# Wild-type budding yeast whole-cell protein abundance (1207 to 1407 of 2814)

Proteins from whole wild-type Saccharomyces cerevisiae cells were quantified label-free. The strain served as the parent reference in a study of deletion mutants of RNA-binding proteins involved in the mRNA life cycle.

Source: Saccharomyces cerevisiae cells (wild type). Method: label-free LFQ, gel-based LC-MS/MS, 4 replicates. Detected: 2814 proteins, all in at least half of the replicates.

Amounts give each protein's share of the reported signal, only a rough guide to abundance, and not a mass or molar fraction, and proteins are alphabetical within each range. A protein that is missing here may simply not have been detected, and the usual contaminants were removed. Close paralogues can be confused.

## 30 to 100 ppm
gene,accession,description
ADP1,P25371,Probable ATP-dependent permease
AGE2,P40529,ADP-ribosylation factor GTPase-activating protein effector protein 2
AIM41,Q12032,"Altered inheritance of mitochondria protein 41, mitochondrial"
ALG11,P53954,"GDP-Man:Man(3)GlcNAc(2)-PP-Dol alpha-1,2-mannosyltransferase"
ALG12,P53730,"Dol-P-Man:Man(7)GlcNAc(2)-PP-Dol alpha-1,6-mannosyltransferase"
APL5,Q08951,AP-3 complex subunit delta
ARC15,P40518,Actin-related protein 2/3 complex subunit 5
ARC40,P38328,Actin-related protein 2/3 complex subunit 1
ARH1,P48360,"Probable NADPH:adrenodoxin oxidoreductase, mitochondrial"
ARP4,P80428,Actin-related protein 4
ARP7,Q12406,Actin-related protein 7
ARP8,Q12386,Actin-like protein ARP8
ATP20,Q12233,"ATP synthase subunit g, mitochondrial"
AVL9,Q12500,Late secretory pathway protein AVL9
BET3,P36149,Trafficking protein particle complex subunit BET3
BFR2,Q06631,Protein BFR2
BGL2,P15703,"Glucan 1,3-beta-glucosidase"
BNA1,P47096,"3-hydroxyanthranilate 3,4-dioxygenase"
BNI1,P41832,Protein BNI1
BOI2,P39969,BEM1-interacting protein 2
BRE1,Q07457,E3 ubiquitin-protein ligase BRE1
BRO1,P48582,Vacuolar-sorting protein BRO1
BZZ1,P38822,Protein BZZ1
CDC11,P32458,Cell division control protein 11
CDC42,P19073,Cell division control protein 42
CDC55,Q00362,Protein phosphatase PP2A regulatory subunit B
CEG1,Q01159,mRNA-capping enzyme subunit alpha
CET1,O13297,mRNA-capping enzyme subunit beta
CKA1,P15790,Casein kinase II subunit alpha
CLC1,P17891,Clathrin light chain
COX4,P04037,"Cytochrome c oxidase subunit 4, mitochondrial"
CPR7,P47103,Peptidyl-prolyl cis-trans isomerase CYP7
CSL4,P53859,Exosome complex component CSL4
DDP1,Q99321,Diphosphoinositol polyphosphate phosphohydrolase DDP1
DJP1,P40564,DnaJ-like protein 1
DOG2/DOG1,P38773,2-deoxyglucose-6-phosphate phosphatase 2
DOM34,P33309,Protein DOM34
DOP1,Q03921,Protein DOP1
DPH1,P40487,2-(3-amino-3-carboxypropyl)histidine synthase subunit 1
DPH2,P32461,2-(3-amino-3-carboxypropyl)histidine synthase subunit 2
DSD1,P53095,D-serine dehydratase
DTD1,Q07648,D-aminoacyl-tRNA deacylase
DUS1,P53759,tRNA-dihydrouridine(16/17) synthase [NAD(P)(+)]
EAP1,P36041,Protein EAP1
ECM14,P38836,Inactive metallocarboxypeptidase ECM14
EDC3,P39998,Enhancer of mRNA-decapping protein 3
ELP3,Q02908,Elongator complex protein 3
EMC2,P47133,ER membrane protein complex subunit 2
EMC4,P53073,ER membrane protein complex subunit 4
EMC5,P40540,ER membrane protein complex subunit 5
END3,P39013,Actin cytoskeleton-regulatory complex protein END3
ENP2,P48234,Ribosome biogenesis protein ENP2
ERG2,P32352,C-8 sterol isomerase ERG2
ERP4,Q12450,Protein ERP4
EXG1,P23776,"Glucan 1,3-beta-glucosidase I/II"
FAA3,P39002,Long-chain-fatty-acid--CoA ligase 3
FAT1,P38225,Very long-chain fatty acid transport protein
FET3,P38993,Iron transport multicopper oxidase FET3
FPR2,P32472,Peptidyl-prolyl cis-trans isomerase FPR2
FRA1,Q07825,Putative Xaa-Pro aminopeptidase FRA1
FSF1,Q12029,Sideroflexin FSF1
GBP2,P25555,Serine/arginine (SR)-type shuttling mRNA binding protein GBP2
GNA1,P43577,Glucosamine 6-phosphate N-acetyltransferase
GRX3,Q03835,Monothiol glutaredoxin-3
GRX5,Q02784,"Monothiol glutaredoxin-5, mitochondrial"
HBS1,P32769,Elongation factor 1 alpha-like protein
HCA4,P20448,ATP-dependent RNA helicase HCA4
HEL2,Q05580,E3 ubiquitin-protein ligase HEL2
HOC1,P47124,Putative glycosyltransferase HOC1
IPI1,P38803,Pre-rRNA-processing protein IPI1
ISD11,Q6Q560,Protein ISD11
IST2,P38250,Increased sodium tolerance protein 2
KEL1,P38853,Kelch repeat-containing protein 1
KKQ8,P36004,Probable serine/threonine-protein kinase KKQ8
KRE5,P22023,Killer toxin-resistance protein 5
LCP5,P40079,U3 small nucleolar ribonucleoprotein protein LCP5
LOS1,P33418,Exportin-T
LSM2,P38203,LSM complex subunit LSM2
LSM7,P53905,LSM complex subunit LSM7
MAS1,P10507,Mitochondrial-processing peptidase subunit beta
MCM4,P30665,DNA replication licensing factor MCM4
MCM6,P53091,DNA replication licensing factor MCM6
MEF1,P25039,"Elongation factor G, mitochondrial"
MET12,P46151,Methylenetetrahydrofolate reductase 1
MKT1,P40850,Post-transcriptional regulator MKT1
MPP10,P47083,U3 small nucleolar RNA-associated protein MPP10
MRN1,Q08925,RNA-binding protein MRN1
MRPL3,P36516,Large ribosomal subunit protein mL44
MSH2,P25847,DNA mismatch repair protein MSH2
MSN5,P52918,Protein MSN5
NAB3,P38996,Nuclear polyadenylated RNA-binding protein 3
NAM7,P30771,ATP-dependent helicase NAM7
NET1,P47035,Nucleolar protein NET1
NFS1,P25374,"Cysteine desulfurase, mitochondrial"
NFU1,P32860,"NifU-like protein, mitochondrial"
NNT1,Q05874,Protein N-terminal and lysine N-methyltransferase EFM7
NOC3,Q07896,Nucleolar complex-associated protein 3
NOP10,Q6Q547,H/ACA ribonucleoprotein complex subunit NOP10
NOP9,P47077,Nucleolar protein 9
NOT5,Q12514,General negative regulator of transcription subunit 5
NPL4,P33755,Nuclear protein localization protein 4
NPY1,P53164,NAD-capped RNA hydrolase NPY1
NRD1,P53617,Protein NRD1
NTH1,P32356,Cytosolic neutral trehalase
NUP100,Q02629,Nucleoporin NUP100/NSP100
NUP157,P40064,Nucleoporin NUP157
NUP85,P46673,Nucleoporin NUP85
NUT1,P53114,Mediator of RNA polymerase II transcription subunit 5
NVJ2,Q06833,Nucleus-vacuole junction protein 2
OAC1,P32332,Mitochondrial oxaloacetate transport protein
OM14,P38325,Mitochondrial outer membrane protein OM14
OSM1,P21375,Fumarate reductase 2
PAC10,P48363,Prefoldin subunit 3
PAM16,P42949,Mitochondrial import inner membrane translocase subunit TIM16
PAM17,P36147,"Presequence translocated-associated motor subunit PAM17, mitochondrial"
PBP1,P53297,PAB1-binding protein 1
PBP4,Q07362,Protein PBP4
PBR1,P53878,Uncharacterized oxidoreductase YNL181W
PFD1,P46988,Prefoldin subunit 1
PFK26,P40433,6-phosphofructo-2-kinase 1
PHO5,P00635,Repressible acid phosphatase
PHO86,P46956,Inorganic phosphate transporter PHO86
PIS1,P06197,CDP-diacylglycerol--inositol 3-phosphatidyltransferase
PSP2,P50109,Protein PSP2
PUP3,P25451,Proteasome subunit beta type-3
RAI1,P53063,Decapping nuclease RAI1
RDH54,P38086,DNA repair and recombination protein RDH54
REI1,P38344,Cytoplasmic 60S subunit biogenesis factor REI1
RER1,P25560,Protein RER1
RFA2,P26754,Replication factor A protein 2
RFS1,P38234,Protein RFS1
RIB5,P38145,Riboflavin synthase
RIO2,P40160,Serine/threonine-protein kinase RIO2
RKM1,Q08961,Ribosomal lysine N-methyltransferase 1
RNA14,P25298,mRNA 3'-end-processing protein RNA14
RPA12,P32529,DNA-directed RNA polymerase I subunit RPA12
RPA34,P47006,DNA-directed RNA polymerase I subunit RPA34
RPB3,P16370,DNA-directed RNA polymerase II subunit RPB3
RPL24A,P04449,Large ribosomal subunit protein eL24A
RRP9,Q06506,Ribosomal RNA-processing protein 9
RSC9,Q03124,Chromatin structure-remodeling complex subunit RSC9
RSM23,Q01163,Small ribosomal subunit protein mS29
RTG2,P32608,Retrograde regulation protein 2
SDO1,Q07953,Ribosome maturation protein SDO1
SEC20,P28791,Protein transport protein SEC20
SEH1,P53011,Nucleoporin SEH1
SER3,P40054,D-3-phosphoglycerate dehydrogenase 1
SIN4,P32259,Mediator of RNA polymerase II transcription subunit 16
SLX9,P53251,Ribosome biogenesis protein SLX9
SMC1,P32908,Structural maintenance of chromosomes protein 1
SMC3,P47037,Structural maintenance of chromosomes protein 3
SMT3,Q12306,Ubiquitin-like protein SMT3
SNF1,P06782,Carbon catabolite-derepressing protein kinase
SPE4,Q12455,Spermine synthase SPE4
SRY1,P36007,L-threo-3-hydroxyaspartate ammonia-lyase
SSA4,P22202,Heat shock protein SSA4
SSF1,P38789,Ribosome biogenesis protein SSF1
SSO2,P39926,Protein SSO2
SYP1,P25623,Suppressor of yeast profilin deletion
TAF12,Q03761,SAGA complex/transcription factor TFIID complex subunit TAF12
TAF5,P38129,SAGA complex/transcription factor TFIID complex subunit TAF5
TAF6,P53040,SAGA complex/transcription factor TFIID complex subunit TAF6
TBF1,Q02457,Protein TBF1
TFG1,P41895,Transcription initiation factor IIF subunit alpha
TFG2,P41896,Transcription initiation factor IIF subunit beta
THP2,O13539,THO complex subunit THP2
TMA16,Q08687,Translation machinery-associated protein 16
TMA64,Q04600,Translation machinery-associated protein 64
TRX3,P25372,"Thioredoxin-3, mitochondrial"
TY1B-MR2/TY1B-ER2,Q04670,Transposon Ty1-MR2 Gag-Pol polyprotein
TYR1,P20049,Prephenate dehydrogenase [NADP(+)]
UBR1,P19812,E3 ubiquitin-protein ligase UBR1
UBX4,P54730,UBX domain-containing protein 4
UFD4,P33202,Ubiquitin fusion degradation protein 4
UME1,Q03010,Transcriptional regulatory protein UME1
UTP15,Q04305,U3 small nucleolar RNA-associated protein 15
UTP18,P40362,U3 small nucleolar RNA-associated protein 18
UTP21,Q06078,U3 small nucleolar RNA-associated protein 21
UTP25,P40498,U3 small nucleolar RNA-associated protein 25
UTP7,P40055,U3 small nucleolar RNA-associated protein 7
UTP9,P38882,U3 small nucleolar RNA-associated protein 9
VID27,P40157,Vacuolar import and degradation protein 27
VPS27,P40343,Vacuolar protein sorting-associated protein 27
VPS4,P52917,Vacuolar protein sorting-associated protein 4
YBL055C,P34220,Deoxyribonuclease Tat-D
YBR053C,P38235,Uncharacterized protein YBR053C
YCP4,P25349,Flavoprotein-like protein YCP4
YCR016W,P25617,Uncharacterized protein YCR016W
YDL086W,Q07505,Putative carboxymethylenebutenolidase
YGR111W,P53265,Uncharacterized protein YGR111W
YHI9,P38765,Uncharacterized isomerase YHI9
YLH47,Q06493,"LETM1 domain-containing protein YLH47, mitochondrial"
YLR118C,Q12354,Acyl-protein thioesterase 1
YLR363W-A,Q3E747,Uncharacterized protein YLR363W-A
YML079W,Q03629,Uncharacterized protein YML079W
YNL108C,P53929,Uncharacterized protein YNL108C
YOR131C,Q12486,Uncharacterized hydrolase YOR131C
YPR172W,Q06608,Pyridoxamine 5'-phosphate oxidase homolog
YRB2,P40517,Ran-specific GTPase-activating protein 2
YSA1,Q01976,ADP-ribose pyrophosphatase
YVH1,Q02256,Tyrosine-protein phosphatase YVH1